**Neurospora crassa NCU07585, precorrin-2 dehydrogenase**

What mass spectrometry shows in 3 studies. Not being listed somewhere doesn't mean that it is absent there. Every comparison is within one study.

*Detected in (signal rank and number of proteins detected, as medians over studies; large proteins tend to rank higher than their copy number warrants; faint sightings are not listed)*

  cultured cells — rank 720 of 3200 (2 studies, 570 to 880)
  mycelium — rank 1100 of 3600 (1 study)
  conidia — rank 1800 of 3600 (1 study)